Homo sapiens RNF170 – E3 ubiquitin-protein ligase RNF170

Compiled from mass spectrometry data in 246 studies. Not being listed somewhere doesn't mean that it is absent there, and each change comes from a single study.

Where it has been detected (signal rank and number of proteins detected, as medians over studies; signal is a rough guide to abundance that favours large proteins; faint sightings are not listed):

- substantia nigra | #1400 of 5200 (1 study)
- jejunal enteroids | #1600 of 6700 (1 study)
- jejunal mucosa | #1700 of 6400 (1 study)
- hepatocytes | #1500 of 4500 (5 studies, 1400 to 1900)
- patient-derived tumoroids | #1900 of 6600 (1 study)
- mammary xenograft tumor (Homo sapiens with Mus musculus) | #2400 of 8300 (1 study)
- hepatic stellate cells | #2400 of 6400 (1 study)
- skeletal muscle | #2000 of 4400 (4 studies, 1800 to 2500)
- craniopharyngioma | #1900 of 3600 (1 study)
- liver spheroids | #2400 of 5900 (1 study)
- organotypic epidermis | #2600 of 6700 (1 study)
- jejunal enterocytes | #2500 of 6200 (1 study)
- amniotic fluid cells | #1700 of 2700 (1 study)
- thoracic aorta | #2700 of 6800 (1 study)
- pancreatic stroma | #2500 of 5300 (1 study)
- occipital artery | #2200 of 4200 (1 study)
- telencephalic organoids | #2600 of 5900 (1 study)
- iPSC-derived macrophages | #2700 of 6400 (2 studies, 1900 to 3600)
- mesenchymal stem cells | #1800 of 2700 (1 study)
- entorhinal cortex | #2400 of 4800 (1 study)
- placental villi (Homo sapiens with Zika virus) | #2000 of 3200 (1 study)
- peripheral blood mononuclear cells | #2900 of 6600 (1 study)
- placental villi | #2000 of 3200 (1 study)
- olfactory bulb | #2000 of 3300 (1 study)
- soleus muscle | #2400 of 4700 (2 studies, 1900 to 3000)
- skin organoid epidermis | #3000 of 7100 (1 study)
- perirhinal cortex | #2500 of 4900 (1 study)
- hippocampus | #2600 of 5300 (1 study)
- CA1 region of hippocampus | #2600 of 5300 (1 study)
- high-grade glioma | #2500 of 4600 (1 study)
- adrenal gland | #3100 of 6900 (2 studies, 2000 to 4200)
- right atrial appendage | #2400 of 3900 (1 study)
- HPAC cells | #3000 of 6100 (1 study)
- hepatocyte spheroids | #2300 of 3700 (1 study)
- thyroid gland | #2400 of 4000 (1 study)
- CD4+ T cells | #3400 of 7700 (1 study)
- cultured cancer cells | #3500 of 8300 (1 study)
- microglia | #3300 of 7200 (1 study)
- brain | #2800 of 5100 (3 studies, 2100 to 3500)
- temporal artery | #2600 of 4200 (1 study)
- cerebral organoids | #3400 of 7300 (2 studies, 1800 to 5000)
- temporal cortex | #2800 of 4800 (2 studies, 2700 to 2800)
- induced hepatocytes | #3100 of 5900 (1 study)
- dermal fibroblasts | #3100 of 5800 (3 studies, 3100 to 4300)
- kidney cortex | #3200 of 6200 (1 study)
- intestinal organoid monolayers (Homo sapiens with microbial community) | #3200 of 6300 (1 study)
- T cells | #3000 of 5400 (1 study)
- white matter | #2500 of 3600 (1 study)
- Caco-2 cells | #3000 of 5200 (1 study)
- monocyte-derived macrophages | #3200 of 5800 (4 studies, 3000 to 3600)
- primary hepatocytes | #3100 of 5400 (2 studies, 2900 to 3200)
- sperm | #3300 of 6300 (2 studies, 2800 to 3800)
- cerebellum | #2600 of 3700 (1 study)
- CD4+ CAR-T cells | #3000 of 5100 (1 study)
- T47D cells | #3200 of 5700 (2 studies, 3000 to 3400)
- bone marrow plasma cells | #2700 of 3900 (1 study)
- brainstem | #2700 of 4000 (1 study)
- leukemic stem/progenitor cells | #3800 of 7800 (1 study)
- exocrine pancreas parenchyma | #3300 of 5900 (1 study)
- colorectal adenoma | #3400 of 6300 (2 studies, 3200 to 3600)
- pancreatic duct-like organoids | #2800 of 4200 (1 study)
- liver | #3000 of 4900 (9 studies, middle half 2300 to 3200)
- THP-1 macrophages | #3300 of 5500 (2 studies)
- cultured adipocytes | #3400 of 6000 (1 study)
- colon mucosa | #3100 of 4900 (1 study)
- cortical organoids | #3100 of 4800 (1 study)
- myocardium | #3400 of 6000 (1 study)
- glioblastoma | #4000 of 8300 (2 studies, 3200 to 4900)
- granulosa cells | #3200 of 5200 (2 studies, 2600 to 3900)
- liver metastasis | #3800 of 7000 (1 study)
- induced neurons | #4000 of 8000 (2 studies, 3200 to 4900)
- iPSC-derived cardiomyocytes | #4200 of 8500 (2 studies, 4100 to 4300)
- SK-N-BE(2) cells | #3900 of 7600 (1 study)
- breast | #3900 of 7300 (1 study)
- iPSC-derived neurons | #3900 of 7500 (4 studies, 3100 to 4400)
- MV4-11 cells | #4000 of 7400 (3 studies, 2500 to 5500)
- AsPC-1 cells | #3800 of 6700 (1 study)
- placenta barrier model | #3900 of 7000 (1 study)
- valve interstitial cells | #4100 of 7600 (1 study)
- metastatic pancreatic ductal adenocarcinoma tumor | #3900 of 7000 (1 study)
- 2-cell embryo | #3700 of 6100 (1 study)
- exocrine pancreas | #3600 of 5800 (2 studies, 2800 to 4400)
- H441 cells | #4100 of 7600 (1 study)
- SK-OV-3 cells | #3300 of 4800 (1 study)
- liver sinusoidal endothelial cells | #4000 of 6800 (1 study)
- HepG2 cells | #4000 of 6900 (4 studies, 2400 to 4400)
- IMR-90 cells | #4200 of 7500 (1 study)
- cerebral cortex | #3600 of 5500 (1 study)
- proximal tubular epithelial cells | #3900 of 6400 (1 study)
- pancreas | #3800 of 6200 (1 study)
- kidney | #3600 of 5400 (2 studies, 3000 to 4300)
- Huh7 cells | #4700 of 9000 (4 studies, 3700 to 6700)
- left ventricle | #4000 of 6700 (2 studies, 3800 to 4300)
- cholangiocytes | #4300 of 7500 (1 study)
- anterior lens capsule | #3700 of 5500 (1 study)
- A549 cells | #4500 of 7900 (7 studies, 3000 to 5300)
- synovial fibroblasts | #3900 of 6000 (1 study)
- glioma stem cells | #4600 of 8500 (2 studies, 3700 to 5600)
- colorectal cancer organoids | #4000 of 6400 (1 study)
- mobilized peripheral blood CD34+ cells | #4600 of 8300 (1 study)
- NCI-H660 cells | #4900 of 9500 (1 study)
- skin tumor | #4100 of 6500 (1 study)
- AML cells | #4000 of 6000 (1 study)
- MCF10A cells | #4500 of 7800 (2 studies, 3900 to 5200)
- SK-MEL-28 cells | #5300 of 11000 (1 study)
- iPSC-derived dopaminergic neurons | #4800 of 8800 (1 study)
- T-REx-293 cells | #4900 of 8900 (1 study)
- prostate cancer organoids | #4400 of 7100 (1 study)
- HEK293 cells | #4700 of 8100 (3 studies, 3200 to 5500)
- A549 cells (Homo sapiens with Influenza A virus) | #4900 of 8800 (2 studies, 4000 to 5800)
- BT-20 cells | #4700 of 8100 (1 study)
- K562 cells | #4500 of 7300 (2 studies, 4400 to 4600)
- MFM223 and MDA-MB-231 cells | #4400 of 6900 (1 study)
- Hs 578T cells | #4000 of 5800 (1 study)
- enteroids | #4200 of 6300 (1 study)
- MEG-01 cells | #4500 of 7300 (2 studies, 4100 to 4900)
- U-87 MG cells | #4500 of 7400 (3 studies, 1400 to 4700)
- RKO cells | #4600 of 7300 (1 study)
- NB1 cells | #4900 of 8300 (2 studies, 3900 to 5900)
- prefrontal cortex | #5000 of 8500 (1 study)
- Jurkat cells | #4700 of 7500 (1 study)
- ovarian tumor | #4900 of 8100 (2 studies, 4800 to 5000)
- iPSC-derived midbrain progenitor cells | #4400 of 6700 (1 study)
- LS1034 cells | #4900 of 7900 (1 study)
- KM12 cells | #4500 of 6700 (1 study)
- HT-1080 cells | #5100 of 8200 (3 studies, 3200 to 5800)
- TEX cells | #4700 of 6800 (1 study)
- iPSC-derived neural cells | #5200 of 8300 (1 study)
- induced pluripotent stem cells | #5100 of 7900 (2 studies, 4900 to 5300)
- kidney tubular epithelial cells | #5500 of 9200 (1 study)
- BE(2)-C cells | #5000 of 7400 (1 study)
- synovial membrane | #4800 of 7000 (1 study)
- medulloblastoma | #5000 of 7200 (1 study)
- fibroblasts | #5100 of 7600 (1 study)
- DLD-1 cells | #5700 of 9300 (2 studies, 5200 to 6200)
- OVCAR-3 cells | #5500 of 8700 (2 studies, 5100 to 5900)
- iPSC-derived neuronal cells | #5200 of 7600 (1 study)
- gastric cancer cell lines | #5200 of 7500 (1 study)
- endothelial colony forming cells | #5500 of 8300 (1 study)
- ARPE-19 cells | #5500 of 8300 (1 study)
- blood outgrowth endothelial cells | #5600 of 8300 (1 study)
- NCI-H929 cells | #5700 of 8500 (1 study)
- SW1463 cells | #5700 of 8600 (1 study)
- liver endothelial cells | #5800 of 8400 (1 study)
- HCT116 cells | #5800 of 8300 (1 study)
- LS180 cells | #6700 of 11000 (1 study)
- head and neck squamous cell carcinoma tumor | #6100 of 9200 (1 study)
- HEK293T cells | #6300 of 9600 (3 studies, 4500 to 6700)
- MDA-MB-231 cells | #6300 of 9400 (3 studies, 6100 to 6600)

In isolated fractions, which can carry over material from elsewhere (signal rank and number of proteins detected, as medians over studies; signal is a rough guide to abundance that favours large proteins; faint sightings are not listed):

- HEK293 cells, nucleoplasm | #440 of 4000 (1 study)
- P493-6 cells, membranes | #530 of 2700 (1 study)
- liver, microsomes | #1100 of 3800 (1 study)

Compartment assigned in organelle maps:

- endoplasmic reticulum | MRC-5 cells, fibroblasts, liver, HEK293 cells, SGBS adipocytes, iNeurons, A549 cells

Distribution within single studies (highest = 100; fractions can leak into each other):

- SUM185PE cells 100, HCC1599 cells 53, BT-549 cells 50, MDA-MB-231 cells 48, down to MDA-MB-453 cells 34
- SH-4 cells 100, SK-MEL-3 cells 57, SK-MEL-1 cells 41, G-361 cells 34, down to A375 cells 7
- HPAC cells 100, AsPC-1 cells 64, MIA PaCa-2 cells 16, SW1990 cells 6
- fractions of HEK293T cells: REEP5-positive ER membrane vesicles 100, microsomes 14, whole 6
- fractions of HEK293T cells: SEC61b-positive ER membrane vesicles 100, microsomes 13, whole 5
- fractions of MDA-MB-231 cells: large extracellular vesicles 100, motile vesicles 61, blebbisomes 26, small extracellular vesicles 16

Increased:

- riboflavin-deficient vs 1 µM riboflavin medium, 144 h — human A375 melanoma cells — 1.7× (n=5)
- doxycycline-induced EWSR1-FLI1 knockdown vs untreated — human A673 Ewing sarcoma cells with doxycycline-inducible EWSR1-FLI1 shRNA — 1.7× (n=3)
- adrenocortical tumour vs normal adrenal tissue — adrenal gland tissue from children — 1.6× (n=32)
- osteogenic induction for 14 days vs growth medium (day 0), mock control cells — human ASC/TERT1 adipose-derived mesenchymal stem cells carrying an empty vector — 4.9× (n=3)
- adipogenic differentiation (14 days) vs undifferentiated — human bone marrow-derived mesenchymal stromal cells expanded in culture — 2.9× (n=5)
- doxycycline-induced EWSR1-ERG knockdown vs untreated — human CHLA-25 Ewing sarcoma cells with doxycycline-inducible EWSR1-ERG shRNA — 2.7× (n=3)
- cortical organoids (IDMA medium) vs undifferentiated iPSCs — 10-week cortical organoids differentiated from human induced pluripotent stem cells vs human induced pluripotent stem cells (UCLiOO017-A-1 line) — quantified only in IDMA organoid (n=3)
- cortical organoids (BrainPhys medium) vs undifferentiated iPSCs — 10-week cortical organoids differentiated from human induced pluripotent stem cells vs human induced pluripotent stem cells (UCLiOO017-A-1 line) — quantified only in BrainPhys organoid (n=3)
- 14 days of differentiation (PBS) vs undifferentiated — human neural stem cells differentiated in culture for 14 days vs human neural stem cells in culture — 2× (n=3)
- embryoid bodies vs iPSCs — embryoid bodies differentiated from human hi12 iPSCs vs human hi12 induced pluripotent stem cells — 3× (n=3)
- embryoid body differentiation vs undifferentiated stem cells — embryoid bodies differentiated from human H9 embryonic stem cells vs human H9 embryonic stem cells — 2× (n=3)
- doxycycline-induced EWSR1-ERG knockdown vs untreated — human EW-3 Ewing sarcoma cells with doxycycline-inducible EWSR1-ERG shRNA — 1.9× (n=3)
- 5 µM FRB44 vs untreated — patient-derived GNS166 glioma stem cells cultured as adherent neural stem cell cultures — 1.7× (n=4)
- YRDC knockdown vs control knockdown, both in high threonine medium — human GSC456 glioblastoma stem cells — 1.6× (n=4)
- ATP5F1B knockout vs wild type — human HEK293 cells — 1.7× (n=3)
- hypoxia (1% O2, 1 week) vs normoxia (21% O2) — human HEK293 wild-type cells — 1.6× (n=3)
- Torin2 (24 h) vs DMSO — human HMC3 microglial cells — 1.7× (n=3)
- RSL3 vs vehicle (DMSO) — human HT-1080 fibrosarcoma cells — 1.4× (n=3)
- PHD2 and GSTP1 double knockout vs control — human HT29 colorectal cancer cells — 2.3× (n=3)
- Inflachromene (5 days) vs untreated — proliferative early-passage human IMR90 lung fibroblasts — 2.3× (n=3)
- hydrogen peroxide (2 h, lysed 24 h later) vs untreated — proliferative early-passage human IMR90 lung fibroblasts — 1.6× (n=3)
- replicative senescence vs proliferative — human IMR90 lung fibroblasts — 1.5× (n=4)
- induced hepatocytes vs iPSCs, both control — induced hepatocytes differentiated from human iPSCs in culture vs human induced pluripotent stem cells — 2.4× (n=5)
- Ngn2-induced neurons (18 days) vs hiPSCs — human hiPSC-derived Ngn2-induced neurons vs human hiPSCs — 7.4× (n=2)
- FAM134A/B/C triple knockout vs wild type — day-12 induced neurons derived from human H9 embryonic stem cells — 1.3× (n=3)
- FAM134A/B/C, TEX264 and CCPG1 quintuple knockout vs wild type — day-12 induced neurons derived from human H9 embryonic stem cells — 1.3× (n=3)
- ATG12 knockout vs wild type — human H9 embryonic stem cell-derived induced neurons at day 20 of differentiation — 1.5× (n=4)
- day 7 of neuronal induction vs undifferentiated iPSCs — human iPSC-derived cells carrying doxycycline-inducible NGN2, cultured feeder-free — 4.7× (n=3)
- day 14 of neuronal induction vs undifferentiated iPSCs — human iPSC-derived cells carrying doxycycline-inducible NGN2, cultured feeder-free — 5.2× (n=3)
- day 17 of differentiation vs day 0 — human induced pluripotent stem cells differentiated into keratinocytes in culture — 3.6× (n=5)
- day 3 of neuronal differentiation vs undifferentiated iPSCs — human KOLF2.1J iPSCs differentiated into neurons in culture — 1.5× (n=5)
- day 7 of neuronal differentiation vs undifferentiated iPSCs — human KOLF2.1J iPSCs differentiated into neurons in culture — 4.8× (n=5)
- day 10 of neuronal differentiation vs undifferentiated iPSCs — human KOLF2.1J iPSCs differentiated into neurons in culture — 4.8× (n=5)
- day 14 of neuronal differentiation vs undifferentiated iPSCs — human KOLF2.1J iPSCs differentiated into neurons in culture — 5× (n=5); this study has 2 more such comparisons
- day 4 of differentiation vs day 0 iPSCs — human Ff-I01 iPSCs differentiated into hepatocyte-like cells in 2D culture — 2.4× (n=2)
- day 7 of differentiation vs day 0 iPSCs — human Ff-I01 iPSCs differentiated into hepatocyte-like cells in 2D culture — 3.1× (n=3)
- day 9 of differentiation vs day 0 iPSCs — human Ff-I01 iPSCs differentiated into hepatocyte-like cells in 2D culture — 3.5× (n=3)
- day 11 of differentiation vs day 0 iPSCs — human Ff-I01 iPSCs differentiated into hepatocyte-like cells in 2D culture — 4.9× (n=3); this study has 3 more such comparisons
- apical-out suspension culture vs Matrigel culture, both in differentiation medium for 6 days — human jejunal enteroids derived from adult stem cells — 3.1× (n=4)
- day 15 of differentiation vs day 0, wild type — human LUHMES cells differentiated towards neurons in culture — 3× (n=3)
- TGF-β1 (10 days) vs untreated — human MCF10A cells — 1.4× (n=2)
- palbociclib (7 days) vs DMSO, in serum-containing medium — human MDA-MB-231 breast cancer cells — 1.4× (n=2)
- RMC-7977 (168 h) vs DMSO — human PANC-1 pancreatic cancer cells — 2.2× (n=3)
- day 59 duct-like organoids vs day 13 pancreatic progenitors — pancreatic cells differentiated in vitro from human embryonic stem cell line HUES8 — 2× (n=3)
- PC3 prostate cancer cells vs benign RWPE-1 cells, both in MEM — human PC3 prostate cancer cells vs human RWPE-1 benign prostate epithelial cells — 1.8× (n=3)
- day 3 vs day 0 of neuronal induction, 2D culture — human ReNcell neural stem cells differentiated into neurons — 1.6× (n=2)
- day 8 vs day 0 of neuronal induction, 2D culture — human ReNcell neural stem cells differentiated into neurons — 2.6× (n=2)
- day 18 vs day 0 of neuronal induction, 2D culture — human ReNcell neural stem cells differentiated into neurons — 2.9× (n=2)
- day 3 vs day 0 of neuronal induction, 3D culture — human ReNcell neural stem cells differentiated into neurons — 1.8× (n=2); this study has 2 more such comparisons
- differentiated vs undifferentiated, wild type — human SH-SY5Y neuroblastoma cells — 2.1× (n=3)
- retinoic acid in 10% FBS for 6 days vs undifferentiated — human SH-SY5Y neuroblastoma cells — quantified only in high RA d6 (n=3)
- retinoic acid then retinoic acid plus TPA in 10% FBS for 6 days vs undifferentiated — human SH-SY5Y neuroblastoma cells — quantified only in high RA/TPA d6 (n=3)
- differentiation for 10 days vs undifferentiated, wild type — human SH-SY5Y neuroblastoma cells — 2.6× (n=3)
- hypoxia vs normoxia, both at pH 7.4 — human SW1222 colorectal cancer cells — 2.7× (n=3)
- PMA-differentiated M0 macrophages vs undifferentiated THP-1 monocytes — PMA-differentiated human THP-1 macrophages vs human THP-1 cells — 5.2× (n=3)
- BAP1 overexpression vs control — trophoblast organoids derived from human trophoblast stem cells — 1.5× (n=3)
- temozolomide for 3 days vs untreated — human U251 glioblastoma cells under continuous temozolomide treatment — 2.6× (n=5)
- temozolomide for 6 days vs untreated — human U251 glioblastoma cells under continuous temozolomide treatment — 2.7× (n=5)
- temozolomide for 10 days vs untreated — human U251 glioblastoma cells under continuous temozolomide treatment — 2.4× (n=5)
- aging vs control — human WI-38 fibroblast cells — 2.3×

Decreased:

- EBV infection (2 days) vs uninfected — primary B cells isolated from human peripheral blood and cultured — 1.3× (n=3)
- EBV infection (4 days) vs uninfected — primary B cells isolated from human peripheral blood and cultured — 1.7× (n=3)
- EBV infection (7 days) vs uninfected — primary B cells isolated from human peripheral blood and cultured — 1.5× (n=3)
- polychromatophilic stage vs late basophilic stage — FACS-sorted erythroid cells from in vitro differentiation of human CD34+ hematopoietic stem and progenitor cells — 1.5× (n=4)
- serum-free substitute vs fetal bovine serum at seeding, 3 weeks culture — 3D spheroids of primary human hepatocytes — 1.7× (n=4)
- diclofenac plus interleukin-6 vs interleukin-6 alone — human HepG2 hepatoma cells — 1.7× (n=3)
- diclofenac vs DMSO vehicle — human HepG2 hepatoma cells — 1.8× (n=3)
- NCGC-6782 (1 µM, 24 h) vs DMSO — human HT-1080 cells — 1.9× (n=4)
- iPSC 201B7 vs parental dermal fibroblasts — human induced pluripotent stem cells 201B7 vs human dermal fibroblasts HDF1388 in culture — 2.8× (n=3)
- passage 0 vs day 17 of differentiation — human induced pluripotent stem cells differentiated into keratinocytes in culture — 1.8× (n=5)
- imatinib-resistant ImR vs parental K562, both drug-free — human K562 chronic myeloid leukemia cells and their imatinib-resistant derivative ImR — 1.9× (n=4)
- hepatocellular carcinoma tumor vs adjacent non-tumor tissue — liver tissue from patients with hepatocellular carcinoma — 2.1× (n=124)
- hepatocellular carcinoma tumor vs matched adjacent non-tumor tissue — liver tissue of hepatocellular carcinoma patients — 2.9× (n=8)
- large cell neuroendocrine carcinoma vs adenocarcinoma — early-stage non-small cell lung cancer tumours — 1.3× (n=10)
- TGF-β1 vs untreated — human LX-2 hepatic stellate cell line lysates — 1.6× (n=6)
- doxycycline-induced expanded PABPN1 (Ala16) vs vehicle — cytosolic fraction of human MB135 myoblasts with inducible PABPN1 Ala16 — 2.5× (n=3)
- doxycycline-induced expanded PABPN1 (Ala16) vs vehicle — soluble nuclear fraction of human MB135 myoblasts with inducible PABPN1 Ala16 — 2.6× (n=3)
- 100 nM crenolanib vs DMSO control — human MOLM-14 acute myeloid leukemia cells — 1.9× (n=3)
- CAF-induced MDSC vs immature dendritic cells — monocyte-derived myeloid cells from healthy human blood donors — 2.1× (n=3)
- signet ring carcinoma cells vs non-cancerous epithelial cells — laser-microdissected cells from formalin-fixed prostate tissue of a patient with signet ring cell carcinoma — 2.7× (n=3)
- JNJ-64619178 plus indisulam (96 h) vs DMSO — human PSN1 pancreatic cancer cells — 2.7× (n=8)

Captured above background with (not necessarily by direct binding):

- calnexin-HA pull-down vs untagged-cell pull-down, mock-infected — anti-HA pull-downs of ER-enriched post-mitochondrial fractions from human A549 cells — 4.8× (n=6)
- StcE E447D pull-down vs unenriched lysate — StcE E447D mucin pull-downs from human Capan-2 pancreatic cancer cell lysate vs human Capan-2 pancreatic cancer cell lysate — 17× (n=3)
- SLC4A3 pull-down vs GFP alone — StrepTactin pull-downs from doxycycline-induced human HEK 293 cells overexpressing a Strep-HA-tagged bait — quantified only in SLC4A3 (n=2)
- FAM134C homodimer pull-down vs Venus fragments alone — anti-GFP pull-downs from human HEK293T cells transiently expressing split-Venus fragments — quantified only in FAM134C homodimer (n=3)
- GPER1-APEX2 proximity labelling vs APEX2-NES control — streptavidin pull-downs of biotinylated proteins from human HEK293T cells transiently expressing APEX2 fusion proteins — 3.2× (n=3)
- GPER1-APEX2 with estradiol vs APEX2-NES control — streptavidin pull-downs of biotinylated proteins from human HEK293T cells transiently expressing APEX2 fusion proteins — 3.3× (n=3)
- ER-tag anti-HA IP vs control-tag IP — human HEK293T cells expressing EMC3-mScarlet epitope-tag constructs — quantified only in ER IP (n=3)

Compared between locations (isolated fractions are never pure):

- membrane/organelle fraction vs cytosol, resting cells — Homo sapiens CD4+ T cells — 2.9× higher (n=3)
- isolated cerebral vessels vs bulk cortical tissue — cortical brain tissue of healthy adult humans — 9.9× higher (n=4)
- hepatic stellate cells vs hepatocytes — Homo sapiens — 3.2× lower (n=3)
- liver sinusoidal endothelial cells vs hepatocytes — Homo sapiens — 14× lower (n=3)
- MoVes vs small EVs — extracellular vesicles from human MDA-MB-231 breast cancer cells — 4× higher (n=3)